## Heat shock protein beta-6 (Hspb6) in Rattus norvegicus

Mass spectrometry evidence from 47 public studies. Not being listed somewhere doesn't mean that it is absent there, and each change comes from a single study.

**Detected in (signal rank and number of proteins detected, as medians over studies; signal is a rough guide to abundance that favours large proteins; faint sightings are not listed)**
plantaris muscle: rank 51 of 1100 (1 study)
skeletal muscle: rank 88 of 2600 (2 studies, 85 to 90)
left ventricle: rank 160 of 5400 (1 study)
right ventricle: rank 120 of 3200 (2 studies, 92 to 150)
muscle: rank 88 of 1400 (1 study)
tibialis anterior muscle: rank 72 of 640 (1 study)
heart left ventricle: rank 160 of 3000 (6 studies, 92 to 670)
heart: rank 160 of 2100 (14 studies, middle half 110 to 230)
left atrium: rank 280 of 5600 (1 study)
right atrium: rank 300 of 5700 (1 study)
heart ventricle: rank 200 of 2100 (1 study)
cardiomyocytes: rank 360 of 3500 (4 studies, 290 to 2300)
atrial cardiomyocytes: rank 890 of 4400 (1 study)
colon: rank 590 of 1800 (1 study)
prostate: rank 1200 of 3900 (1 study)
cardiomyocyte-neuron co-culture: rank 1200 of 2500 (1 study)
cardiac fibroblasts: rank 1400 of 2800 (1 study)
lung: rank 2700 of 7600 (2 studies, 2400 to 3000)
PC12 cells: rank 2100 of 3900 (1 study)
spinal cord: rank 3800 of 6900 (2 studies, 2800 to 4900)
trigeminal ganglion: rank 3200 of 4800 (1 study)
bone marrow mesenchymal stromal cells: rank 4000 of 7300 (1 study)

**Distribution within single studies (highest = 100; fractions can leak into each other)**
right ventricle 100, left ventricle 96, left atrium 32, right atrium 31
skeletal muscle 100, heart 71, testis 1, lung 1, down to spleen 1
skeletal muscle 100, lung 1, kidney 1

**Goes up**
left ventricle myocardium of adult Wistar rats; supravalvar aortic stenosis vs sham control, both sedentary: 1.9-fold (n=10)
hippocampus of young (1.5-month-old) male rats; NHE6 knockout vs wild type: 3.3-fold (n=7)
hippocampus of 8.5-month-old male rats; NHE6 knockout vs wild type: 1.8-fold (n=7)
membrane-enriched fraction of rat L6 myoblast cell line differentiated into myotubes; 1 day of differentiation vs undifferentiated myoblasts: 1.5-fold (n=3)
membrane-enriched fraction of rat L6 myoblast cell line differentiated into myotubes; 3 days of differentiation vs undifferentiated myoblasts: 1.8-fold (n=3)
membrane-enriched fraction of rat L6 myoblast cell line differentiated into myotubes; 7-day myotubes vs undifferentiated myoblasts: 2.1-fold (n=3)

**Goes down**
angiotumoroids of primary rat breast tumor cells co-cultured with adipose-derived microvascular fragments in low-attachment culture vs spheroids of primary rat breast tumor cells grown in low-attachment culture; angiotumoroid (tumor cells plus microvascular fragments) vs tumor cell spheroid: quantified only in Tumor spheroid (n=4)
neonatal rat ventricular myocytes in culture; Tbx18 transduction vs GFP transduction: 2.1-fold (n=5)

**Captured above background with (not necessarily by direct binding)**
streptavidin pull-downs from adult rat cardiomyocytes expressing Cavβ2b-V5-APEX2, treated with biotin-phenol; biotinylated (+H2O2) vs non-activated (-H2O2) Cavβ2b-APEX2 pull-down: 4.9-fold (n=3)

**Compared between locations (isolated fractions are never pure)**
Rattus norvegicus; cardiac fibroblasts vs cardiomyocytes: 8.5-fold lower (n=3)
femoral bone tissue of rats; defect callus with scaffold vs contralateral bone, diabetic rats, 21 days: 1.4-fold higher (n=4)
heart tissue of rats; left atrium vs left ventricle: 3-fold lower (n=3)
Rattus norvegicus; lung vs kidney: 4.9-fold higher (n=4)
Rattus norvegicus; skeletal muscle vs liver, both fresh frozen: quantified only in muscle frozen (n=4)
heart tissue of rats; right atrium vs right ventricle: 3.2-fold lower (n=3)
Rattus norvegicus; leg muscle vs kidney: 420-fold higher (n=4)